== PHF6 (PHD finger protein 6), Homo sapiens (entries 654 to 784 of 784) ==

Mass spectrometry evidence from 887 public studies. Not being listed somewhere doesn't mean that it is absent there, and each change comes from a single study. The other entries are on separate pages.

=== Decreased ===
- day 7 of neuronal induction vs undifferentiated iPSCs [human iPSC-derived cells carrying doxycycline-inducible NGN2, cultured feeder-free]: 1.7x (n=3)
- lesional psoriasis skin vs healthy control skin [laser-microdissected inner epidermis (excluding stratum corneum) of human skin biopsies]: 2.1x (n=8)
- iPSC-derived endothelial cells (day 21) vs undifferentiated iPSCs [human iPSC-derived endothelial cells vs human induced pluripotent stem cells]: 2.9x (n=3)
- day 17 of differentiation vs day 0 [human induced pluripotent stem cells differentiated into keratinocytes in culture]: 1.8x (n=5)
- day 14 of neuronal differentiation vs undifferentiated iPSCs [human KOLF2.1J iPSCs differentiated into neurons in culture]: 1.5x (n=5)
- day 21 of neuronal differentiation vs undifferentiated iPSCs [human KOLF2.1J iPSCs differentiated into neurons in culture]: 1.5x (n=5)
- day 28 of neuronal differentiation vs undifferentiated iPSCs [human KOLF2.1J iPSCs differentiated into neurons in culture]: 1.8x (n=5)
- day 5 vs day 3 of doxycycline-induced NGN3 differentiation [human NGN3-inducible iPSC-derived neurons (NGN3m line) differentiated in culture]: 2.2x (n=3)
- day 4 of differentiation vs day 0 iPSCs [human Ff-I01 iPSCs differentiated into hepatocyte-like cells in 2D culture]: 1.4x (n=2)
- day 9 of differentiation vs day 0 iPSCs [human Ff-I01 iPSCs differentiated into hepatocyte-like cells in 2D culture]: 1.4x (n=3)
- day 11 of differentiation vs day 0 iPSCs [human Ff-I01 iPSCs differentiated into hepatocyte-like cells in 2D culture]: 1.6x (n=3)
- day 13 of differentiation vs day 0 iPSCs [human Ff-I01 iPSCs differentiated into hepatocyte-like cells in 2D culture]: 3x (n=3); this study has 2 more such comparisons
- apical-out suspension culture vs Matrigel culture, both in differentiation medium for 6 days [human jejunal enteroids derived from adult stem cells]: 4.4x (n=4)
- ATP6V1E1 knockdown vs non-targeting control [lysosomes isolated by Lyso-IP from human K562 CRISPRi cells (total lysosomal extract)]: 1.8x (n=3)
- LIN28A overexpression vs empty vector [human K562 cells stably transduced with a lentiviral vector]: 1.3x (n=3)
- differentiation day 3 (72 h) vs proliferating myoblasts (day -1) [immortalized human KM155C25 skeletal muscle satellite cells]: 1.4x (n=3)
- differentiation day 4 (96 h) vs proliferating myoblasts (day -1) [immortalized human KM155C25 skeletal muscle satellite cells]: 1.5x (n=3)
- day 15 of differentiation vs day 0, wild type [human LUHMES cells differentiated towards neurons in culture]: 1.9x (n=3)
- palbociclib (7 days) vs DMSO, in serum-containing medium [human MDA-MB-231 breast cancer cells]: 2.2x (n=2)
- palbociclib (7 days) vs DMSO, serum-free medium for the last 24 h [human MDA-MB-231 breast cancer cells]: 2x (n=3)
- day 10 vs day 1 of differentiation, without IGF1 [primary human myotubes differentiated in culture from skeletal muscle myoblasts in serum-free medium]: 3x (n=4)
- day 10 vs day 1 of differentiation, with IGF1 [primary human myotubes differentiated in culture from skeletal muscle myoblasts in serum-free medium]: 2.7x (n=4)
- BCL2 inhibitor (72 h) vs DMSO [human high-grade serous ovarian cancer cells]: 1.7x (n=3)
- day 59 duct-like organoids vs day 13 pancreatic progenitors [pancreatic cells differentiated in vitro from human embryonic stem cell line HUES8]: 1.7x (n=3)
- long-term zinc treatment vs untreated [human PC-3 prostate cancer cells]: 1.8x (n=3)
- day 8 vs day 0 of neuronal induction, 2D culture [human ReNcell neural stem cells differentiated into neurons]: 1.5x (n=2)
- day 18 vs day 0 of neuronal induction, 2D culture [human ReNcell neural stem cells differentiated into neurons]: 1.9x (n=2)
- day 3 vs day 0 of neuronal induction, 3D culture [human ReNcell neural stem cells differentiated into neurons]: 1.4x (n=2)
- 10 µM TBBPA vs DMSO (8 days) [in vitro differentiated human SGBS adipocytes]: 1.7x (n=4)
- differentiated vs undifferentiated, wild type [human SH-SY5Y neuroblastoma cells]: 1.9x (n=3)
- 10-fold excess cysteine vs complete medium (24 h) [human SKBR3 cells]: 1.8x (n=3)
- 500 nM decitabine vs untreated [human SKOV3-IP1 ovarian cancer cells]: 1.6x (n=3)
- day 60 vs day 40 [intact dorsal forebrain-enriched telencephalic organoids grown from human H9 embryonic stem cells]: 1.4x (n=3)
- PMA-differentiated M0 macrophages vs undifferentiated THP-1 monocytes [PMA-differentiated human THP-1 macrophages vs human THP-1 cells]: 1.9x (n=3)
- temozolomide for 6 days vs untreated [human U251 glioblastoma cells under continuous temozolomide treatment]: 1.8x (n=5)
- TA shRNA knockdown vs no knockdown, both with doxycycline for 9 days [human WaGa Merkel cell carcinoma cells]: 1.7x (n=3)
- TA shRNA knockdown vs wild type (10 days) [human WaGa Merkel cell carcinoma cells]: 2.3x (n=3)
- aging vs control [human WI-38 fibroblast cells]: 2.3x

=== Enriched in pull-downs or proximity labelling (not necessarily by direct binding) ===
- HA-SARS-CoV ORF9b pull-down vs control pull-down [anti-HA pull-downs from human A549 cells expressing HA-tagged viral proteins]: quantified only in SARS ORF9b (n=4)
- FLAG-PLIN5(Δ461-463) pull-down vs FLAG-β-Gal pull-down [anti-FLAG pull-downs from human AC16 cardiomyocytes]: quantified only in PLIN5 Δ461-463 IP (n=3)
- TCL1A antibody pull-down vs IgG isotype control [immunoprecipitates from human chronic lymphocytic leukemia cells vs immunoprecipitates from human B-cell lysates]: 29x (n=3)
- Nsp1 pull-down vs control pull-down [affinity purifications from human cells expressing SARS-CoV-2 Nsp1]: quantified only in Nsp1 (n=3)
- BirA*-GR pull-down vs BirA* alone, both vehicle-treated [BioID streptavidin pull-downs of BirA*-GR from human Flp-In T-REx 293 cells vs streptavidin pull-downs of BirA* control from human Flp-In T-REx 293 cells]: 4.8x (n=2)
- ADAR1 p110 wild-type bait vs GFP control bait, no interferon [tagged-bait pull-downs from human Flp-In T-REx 293 cells]: 17x (n=3)
- ADAR1 p150 wild-type bait vs GFP control bait, no interferon [tagged-bait pull-downs from human Flp-In T-REx 293 cells]: 8.5x (n=2)
- ADAR1 p110 wild-type bait vs GFP control bait, interferon treated [tagged-bait pull-downs from human Flp-In T-REx 293 cells]: 26x (n=3)
- ADAR1 p150 wild-type bait vs GFP control bait, interferon treated [tagged-bait pull-downs from human Flp-In T-REx 293 cells]: 12x (n=3)
- RPN11-tag pull-down vs untagged wild-type control, both crosslinked [streptavidin pull-downs from human HCT116 cells]: 2.5x (n=2)
- ZCCHC4-GFP pull-down vs GFP alone [anti-GFP pull-downs from human HEK293 cells expressing ZCCHC4-GFP vs anti-GFP pull-downs from human HEK293 cells expressing GFP]: 10x (n=6)
- wild-type FUBI-eS30-StHA pull-down vs HASt-GFP pull-down [StrepTactin pull-downs from human HEK293 Flp-In T-REx cells]: quantified only in FUBI-eS30 WT (n=3)
- G73,74A FUBI-eS30-StHA pull-down vs HASt-GFP pull-down [StrepTactin pull-downs from human HEK293 Flp-In T-REx cells]: quantified only in G73,74A mutant (n=3)
- G74V FUBI-eS30-StHA pull-down vs HASt-GFP pull-down [StrepTactin pull-downs from human HEK293 Flp-In T-REx cells]: quantified only in G74V mutant (n=3)
- EPOP C-terminal mutant pull-down vs GFP alone [anti-FLAG pull-downs from human HEK293 cells stably expressing FLAG-HA-EPOP vs anti-FLAG pull-downs from human HEK293 cells stably expressing FLAG-HA-GFP]: 4.6x (n=4)
- FAME immunoprecipitation vs negative control immunoprecipitation [immunoprecipitates from human HEK293 cells expressing mouse FAME]: 2.1x (n=6)
- eGFP-FAN1 pull-down vs parental cells without GFP-FAN1 [GFP-Trap pull-downs from nuclear-enriched extracts of human HEK293 Flp-In T-REx cells]: 6x (n=4)
- AMP-Rlig1 pull-down vs bead control, menadione-treated cells [pull-downs with recombinant AMP-Rlig1 from lysates of human HEK293 Rlig1-knockout cells vs pull-downs with beads alone from lysates of human HEK293 Rlig1-knockout cells]: 4x (n=3)
- K57A-Rlig1 pull-down vs bead control, menadione-treated cells [pull-downs with recombinant K57A-Rlig1 from lysates of human HEK293 Rlig1-knockout cells vs pull-downs with beads alone from lysates of human HEK293 Rlig1-knockout cells]: 3.2x (n=3)
- Flag-GNL3 pull-down vs Flag vector control pull-down [anti-Flag pull-downs from human HEK293 cells stably expressing Flag vector or Flag-GNL3]: quantified only in Flag-GNL3 (n=3)
- FLAG-SCRIB pull-down vs control pull-down [anti-FLAG pull-downs from human HEK293T cells]: 20x (n=9)
- ZBTB11-GFP pull-down vs GFP alone [anti-GFP chromatin pull-downs from human HEK293T cells with doxycycline-induced GFP-tagged protein]: quantified only in ZBTB11-GFP (n=2)
- CEP70 CC1-2 fragment pull-down vs RAF1 control pull-down [anti-FLAG pull-downs from human HEK293T cells transfected with N-terminal Strep-Flag-tagged constructs]: 2x (n=6)
- ALMS1-sfGFP pull-down vs untagged control pull-down [anti-GFP pull-downs from human HEK293T cells]: 2.5x (n=7)
- TurboID::SQSTM1 pull-down vs TurboID alone [streptavidin pull-downs of biotinylated proteins from human HEK-293T cells transduced with lentiviral constructs]: 8.8x (n=4)
- AFG3L2 E408Q-His pull-down vs cells without His-tagged bait [anti-His pull-downs from human HEK293T Flp-In T-REx cells after DSP cross-linking and digitonin lysis]: 2.4x (n=4)
- MYB ChIP vs IgG ChIP, both dTAG-treated [ChIP pull-downs of crosslinked chromatin from human Jurkat cells]: 2.2x (n=4)
- ARNTL pull-down vs IgG, cells in FBS [RIME pull-downs from human LNCaP prostate cancer cells]: 2.1x (n=4)
- ARNTL pull-down vs IgG, cells treated with enzalutamide for 48 h [RIME pull-downs from human LNCaP prostate cancer cells]: 2x (n=4)
- CXXC1 pull-down vs IgG control [anti-IgG, anti-CXXC1 and anti-SETD1 immunoprecipitations from human multiple myeloma cells]: 3.2x (n=4)
- EVI1 IP vs IgG IP, in 4x PLDLS cells [anti-EVI1 immunoprecipitates from nuclear lysates of human MUTZ3 cells vs IgG control immunoprecipitates from nuclear lysates of human MUTZ3 cells]: quantified only in EVI1 IP PLDLS (n=3)
- GFP-FAM111A wild type with doxycycline vs no doxycycline [GFP-Trap pull-downs from human U2OS cells with doxycycline-inducible GFP-FAM111 constructs]: quantified only in FAM111A WT (n=3)
- H3K9me3-targeted ProtA-Turbo vs IgG-targeted control [streptavidin pull-downs after antibody-targeted ProtA-Turbo biotinylation in human U937 cells]: 2.6x (n=3)
- ARID1A antibody pull-down vs IgG control [anti-ARID1A co-immunoprecipitations from human UROtsa urothelial cells]: 6.4x (n=3)
- MXP probe pull-down vs DMSO beads [pull-downs from lysates of BRCA1-corrected human UWB1.289 ovarian cancer cells]: quantified only in Corrected MXP (n=2)
- MXP probe pull-down vs negative-control probe MXP-NC [pull-downs from lysates of BRCA1-corrected human UWB1.289 ovarian cancer cells]: quantified only in Corrected MXP (n=2)

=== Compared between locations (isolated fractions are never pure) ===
- blood outgrowth endothelial cells vs umbilical vein endothelial cells, both untreated [Homo sapiens]: 1.6x lower (n=3)
- CAF secretome vs colorectal cancer cell secretome [Homo sapiens culture medium]: 1.5x lower (n=9)
- cancer-associated fibroblasts vs cancer cell lines [Homo sapiens]: 2.6x lower (n=3)
- nucleus vs cytosol, resting cells [Homo sapiens CD4+ T cells]: 3.8x higher (n=3)
- nucleus vs cytoplasm in mock-infected cells [Homo sapiens cultured cells]: 18x higher (n=4)
- fibroblasts vs iPSCs [Homo sapiens]: 2.1x lower (n=3)
- foreskin fibroblasts vs H9 embryonic stem cells [Homo sapiens]: 1.6x lower (n=3)
- foreskin fibroblasts vs HS980 embryonic stem cells [Homo sapiens]: 1.8x lower (n=3)
- nuclear fraction vs cytoplasmic fraction [Homo sapiens HEK293F cells]: 4.7x higher (n=4)
- HUVECs vs iPSCs [Homo sapiens]: 2.9x lower (n=3)
- neurites vs somata, wild-type ZNF804A [Homo sapiens iPSC-derived cortical neurons]: 2.5x lower (n=5)
- CD44-negative GLAST-negative oligodendrocyte-like cells vs CD44-positive GLAST-positive astrocyte-like cells [sorted cells of the IDH1-mutant astrocytoma-derived line LGG275 after growth factor withdrawal]: 1.9x higher (n=3)
- nucleus vs whole cell input [human neural stem cells]: 2.6x higher (n=4)
- nucleus vs cytosol [human neural stem cells]: 2.4x higher (n=4)

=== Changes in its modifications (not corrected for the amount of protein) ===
- K112 acetylation (Q8IWS0): MS-275 (3 µM, 24 h) vs untreated [human HAP1 cells]: 1.3x higher (n=3)
- K112 acetylation (Q8IWS0): HDAC3 knockout with catalytically inactive HDAC3 vs wild type [human HAP1 cells]: 1.5x higher (n=3)
- K173 acetylation (Q8IWS0): KANSL2 knockout vs wild type [human JJN3 multiple myeloma cells]: 1.4x lower (n=4)
- K21 acetylation (Q8IWS0): HDAC3 knockout with catalytically inactive HDAC3 vs wild type [human HAP1 cells]: 1.4x higher (n=3)
- K273 acetylation (Q8IWS0): HDAC3 knockout with catalytically inactive HDAC3 vs wild type [human HAP1 cells]: 1.7x higher (n=3)
- K295 acetylation (Q8IWS0): HDAC3 knockout with catalytically inactive HDAC3 vs wild type [human HAP1 cells]: 1.3x higher (n=3)
- K8 acetylation (Q8IWS0): KANSL2 knockout vs wild type [human JJN3 multiple myeloma cells]: 1.8x lower (n=4)
- S138 phosphorylation (Q8IWS0): 30 min anti-IgM stimulation vs unstimulated, both with DMSO solvent [human BL-2 Burkitt lymphoma cells]: 1.3x higher (n=2)
- S138 phosphorylation (Q8IWS0): doxycycline-induced KRAS G12D vs vehicle [human iPSC-derived alveolar epithelial type 2 cells carrying doxycycline-inducible KRAS G12D]: 1.4x higher (n=4)
- S138 phosphorylation (Q8IWS0): cisplatin for 24 h vs untreated, V5 control cells [human OVCAR5 ovarian cancer cells]: 3.5x higher (n=4)
- S138 phosphorylation (Q8IWS0): cisplatin for 24 h vs untreated, V5-CT45 cells [human OVCAR5 ovarian cancer cells]: 4.1x higher (n=4)
- S138 phosphorylation (Q8IWS0): okadaic acid vs untreated [human retinal pigment epithelial cells]: 2.5x higher (n=3)
- S138 phosphorylation (Q8IWS0): LB-100 (4 µM, 12 h) vs untreated [human SW-480 colorectal adenocarcinoma cells]: 3.5x higher (n=4)
- S145 phosphorylation (Q8IWS0): hypoxia and glucose deprivation vs normoxia and glucose-replete [human 5637 bladder cancer cells]: 2.5x lower (n=3)
- S145 phosphorylation (Q8IWS0): 30 min anti-IgM stimulation vs unstimulated, both with DMSO solvent [human BL-2 Burkitt lymphoma cells]: 1.5x higher (n=2)
- S145 phosphorylation (Q8IWS0): orthochromatic stage vs polychromatophilic stage [FACS-sorted erythroid cells from in vitro differentiation of human CD34+ hematopoietic stem and progenitor cells]: 3.4x lower (n=4)
- S145 phosphorylation (Q8IWS0): cisplatin for 24 h vs untreated, V5-CT45 cells [human OVCAR5 ovarian cancer cells]: 2.5x higher (n=4)
- S145 phosphorylation (Q8IWS0): USP7 inhibitor (2 h) vs untreated [human retinal pigment epithelial cells]: 1.3x lower (n=3)
- S145 phosphorylation (Q8IWS0): USP7 inhibitor (4 h) vs untreated [human retinal pigment epithelial cells]: 1.3x lower (n=2)
- S145 phosphorylation (Q8IWS0): 8 days vs 0 min of differentiation [human pluripotent stem cells differentiating into cerebral organoids]: 1.5x higher (n=4)
- S154 phosphorylation (Q8IWS0): 1 day vs 0 min of differentiation [human pluripotent stem cells differentiating into cerebral organoids]: 1.3x higher (n=4)
- S154 phosphorylation (Q8IWS0): 4 days vs 0 min of differentiation [human pluripotent stem cells differentiating into cerebral organoids]: 1.7x higher (n=4)
- S154 phosphorylation (Q8IWS0): 8 days vs 0 min of differentiation [human pluripotent stem cells differentiating into cerebral organoids]: 1.9x higher (n=4)
- S154 phosphorylation (Q8IWS0): LB-100 (4 µM, 12 h) vs untreated [human SW-480 colorectal adenocarcinoma cells]: 1.9x higher (n=4)
- S154 phosphorylation (Q8IWS0): MRTX1257 (72 h) vs DMSO [human SW837 colorectal cancer cells]: 1.5x lower (n=4)
- S155 phosphorylation (Q8IWS0): 10% serum (10 min) vs untreated [human BT-474 cells]: 11x lower (n=4)
- S155 phosphorylation (Q8IWS0): 10% serum (10 min) vs untreated [human HaCaT cells]: 3.5x lower (n=4)
- S155 phosphorylation (Q8IWS0): 1 day vs 0 min of differentiation [human pluripotent stem cells differentiating into cerebral organoids]: 1.3x higher (n=4)
- S155 phosphorylation (Q8IWS0): 4 days vs 0 min of differentiation [human pluripotent stem cells differentiating into cerebral organoids]: 1.7x higher (n=4)
- S155 phosphorylation (Q8IWS0): 8 days vs 0 min of differentiation [human pluripotent stem cells differentiating into cerebral organoids]: 1.8x higher (n=4)
- S155 phosphorylation (Q8IWS0): MRTX1257 (72 h) vs DMSO [human SW837 colorectal cancer cells]: 1.5x lower (n=4)
- S183 phosphorylation (Q8IWS0): LB-100 (4 µM, 12 h) vs untreated [human SW-480 colorectal adenocarcinoma cells]: 2.4x higher (n=4)
- S199 phosphorylation (Q8IWS0): 10% serum (10 min) vs untreated [human HaCaT cells]: 3.3x lower (n=4)
- S199 phosphorylation (Q8IWS0): activation for 6 h vs unstimulated [human Jurkat T cells]: 1.6x higher (n=3)
- S199 phosphorylation (Q8IWS0): MRTX1257 (24 h) vs DMSO [human MIA PaCa-2 pancreatic cancer cells]: 1.8x higher (n=4)
- S199 phosphorylation (Q8IWS0): 4 days vs 0 min of differentiation [human pluripotent stem cells differentiating into cerebral organoids]: 2x higher (n=4)
- S199 phosphorylation (Q8IWS0): 8 days vs 0 min of differentiation [human pluripotent stem cells differentiating into cerebral organoids]: 2.1x higher (n=4)
- S199 and/or S203 phosphorylation (Q8IWS0): differentiated adipocytes (solvent) vs preadipocytes [differentiated human SGBS adipocytes at day 12 vs human SGBS preadipocytes]: 2.7x higher (n=4)
- S203 phosphorylation (Q8IWS0): 4 days vs 0 min of differentiation [human pluripotent stem cells differentiating into cerebral organoids]: 2.5x higher (n=4)
- S203 phosphorylation (Q8IWS0): 8 days vs 0 min of differentiation [human pluripotent stem cells differentiating into cerebral organoids]: 2.7x higher (n=4)
- S204 phosphorylation (Q8IWS0): DYRK1B-SFB overexpression (doxycycline, 36 h) vs DYRK1B control line [human RPE1 epithelial cells]: 2.3x lower (n=2)
- S204 phosphorylation (Q8IWS0): MRTX1257 (24 h) vs DMSO [human SW837 colorectal cancer cells]: 1.4x higher (n=4)
- S346 phosphorylation (Q8IWS0): vvDD-IL2 vaccinia virus infection vs mock [human PANC-1 pancreatic carcinoma cells]: 1.5x higher (n=4)